== Mus musculus PHD finger protein 1 (Phf1) ==

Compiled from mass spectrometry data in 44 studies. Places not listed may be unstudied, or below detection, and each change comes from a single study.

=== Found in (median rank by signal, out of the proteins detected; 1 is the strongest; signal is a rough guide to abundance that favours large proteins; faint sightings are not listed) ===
- naive CD4+ T cells [no. 1200 of 4200 (2 studies, 1100 to 1300)]
- late 1-cell embryo [no. 2000 of 5200 (2 studies, 1600 to 2400)]
- oocytes and preimplantation embryos [no. 1400 of 2600 (1 study)]
- B cells [no. 2100 of 4700 (2 studies, 1700 to 2500)]
- MII oocytes [no. 2200 of 5200 (2 studies, 1900 to 2600)]
- activated CD4+ T cells [no. 2200 of 4600 (2 studies)]
- glomerulus [no. 3000 of 7400 (2 studies, 2600 to 3300)]
- round spermatids [no. 2700 of 6100 (2 studies, 2600 to 2800)]
- spleen B cells [no. 2900 of 5900 (2 studies, 2600 to 3300)]
- CD4+ T cells [no. 3400 of 7100 (4 studies, 2600 to 4000)]
- late 2-cell embryo [no. 3000 of 5200 (2 studies, 2500 to 3500)]
- marginal zone B cells [no. 2900 of 4900 (1 study)]
- splenic marginal zone B cells [no. 2900 of 4900 (1 study)]
- kidney glomerulus [no. 3900 of 8800 (1 study)]
- glomeruli [no. 4400 of 9700 (1 study)]
- retina [no. 3300 of 5300 (2 studies, 3100 to 3500)]
- microglia [no. 3700 of 6700 (4 studies, 3100 to 4300)]
- lung fibroblasts [no. 3900 of 7100 (1 study)]
- cultured microglia [no. 4700 of 7000 (1 study)]
- pancreatic islets [no. 5200 of 8500 (2 studies, 4600 to 5900)]
- spleen [no. 5300 of 8100 (3 studies, 3000 to 5600)]
- lung [no. 5500 of 8800 (2 studies, 4400 to 6600)]
- testis [no. 5400 of 8400 (3 studies, 3500 to 6400)]
- liver [no. 6300 of 11000 (1 study)]

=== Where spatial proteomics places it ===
- nucleus [liver]

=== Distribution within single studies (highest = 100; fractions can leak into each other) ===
- late 1-cell embryo 100, MII oocytes 88, late 2-cell embryo 50, 4-cell embryo 39, down to blastocyst 8

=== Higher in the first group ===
- Myc knockout vs control — splenic follicular B cells from mice, sorted and activated in culture with anti-IgM and IL-4 for 24 h — 2.1x (n=3)
- MYCi361 vs untreated, both activated — primary B cells from mouse lymph nodes — 3x (n=3)
- 450 mOsm/l medium vs 350 mOsm/l control, both at 37 °C — quiescent primary lung fibroblasts from mice, grown to confluence in culture — 1.3x (n=2)
- postnatal day 5 vs day 2 — oocytes isolated from mouse ovaries — 1.8x (n=6)
- zygotene vs leptotene spermatocytes — sorted male germ cells from mouse testis — 1.6x (n=3)
- early pachytene vs zygotene spermatocytes — sorted male germ cells from mouse testis — 3.4x (n=3)
- fluvastatin pre-treatment vs none, both LPS + IL-4 in normal medium — splenic B cells from adult C57BL/6J mice — 2x (n=4)

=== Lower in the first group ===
- LPS + IL-4 stimulation vs naive — primary B cells from mouse lymph nodes, activated in culture — 5.6x (n=3)
- activated vs naive — primary B cells from mouse lymph nodes — 14x (n=3)
- LPS and IL-4 (24 h) vs naive — CD19+ B cells sorted from lymph nodes of adult C57BL/6 mice — 3.7x (n=3)
- TLR9 ligand added vs none, in wild-type B cells stimulated with anti-IgM and anti-CD40 — splenic CD23+ B cells from mice, purified and stimulated in vitro — 1.3x (n=4)
- anti-CD40 (40 h) vs naive — B cells purified from lymph nodes of adult C57BL/6 mice — 2.5x (n=3)
- anti-CD40 + IL-4 (40 h) vs naive — B cells purified from lymph nodes of adult C57BL/6 mice — 12x (n=3)
- anti-IgM + anti-CD40 + IL-4 (40 h) vs naive — B cells purified from lymph nodes of adult C57BL/6 mice — quantified only in naive (n=3)
- anti-IgM + IL-4 (40 h) vs naive — B cells purified from lymph nodes of adult C57BL/6 mice — quantified only in naive (n=3)
- CD3/CD28 stimulation for 48 h vs not stimulated, Foxk1 knockout — CD8+ T cells from wild-type mice — 12x (n=4)
- DSS colitis day 10 vs healthy — decellularized extracellular matrix of colon from mice — 1.9x (n=5)
- DSS colitis day 80 vs healthy — decellularized extracellular matrix of colon from mice — 2.1x (n=5)
- wild-type C. rodentium-attached cells (6 dpi) vs uninfected — EpCAM+ colonic epithelial cells sorted from distal colon of C57BL/6 mice — 1.8x (n=3)
- CRM12 C. rodentium-attached cells (6 dpi) vs uninfected — EpCAM+ colonic epithelial cells sorted from distal colon of C57BL/6 mice — 1.9x (n=3)
- cycloheximide (9 h) vs untreated (9 h) — cultured early preimplantation embryos of mice — 4.3x (n=2)
- cycloheximide (12 h) vs untreated (12 h) — cultured early preimplantation embryos of mice — 3.8x (n=2)
- medium from Atg7 knockout adipocytes vs medium from wild type adipocytes, both on high-fat diet — medium conditioned for 24 h by gonadal white adipose tissue adipocytes from high-fat-diet-fed mice — 3x (n=4)
- late 2-cell embryo vs late 1-cell embryo — mouse oocytes and preimplantation embryos — 2x (n=3)
- 32 °C vs 37 °C, both in 350 mOsm/l medium — quiescent primary lung fibroblasts from mice, grown to confluence in culture — 1.3x (n=2)

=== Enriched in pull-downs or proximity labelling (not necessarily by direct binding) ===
- anti-SUZ12 IP vs IgG control IP — immunoprecipitations from nuclear extracts of mouse E14 embryonic stem cells — quantified only in SUZ12 WT (n=3)
- PSD95 intrabody-TurboID vs control TurboID — biotinylated proteins captured from hippocampal CA1 pyramidal neurons of mice — 2.3x (n=4)
- Flag-EZH1 pull-down vs untagged control — anti-FLAG pull-downs from testis nuclear extracts of adult mice — quantified only in EZH1-Flag (n=3)
- Flag-EZH2 pull-down vs untagged control — anti-FLAG pull-downs from testis nuclear extracts of adult mice — quantified only in EZH2-Flag (n=2)

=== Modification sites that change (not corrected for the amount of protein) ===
- S507 phosphorylation (Q9Z1B8): 32 °C vs 37 °C, both in 350 mOsm/l medium — quiescent primary lung fibroblasts from mice, grown to confluence in culture — 1.7x lower (n=2)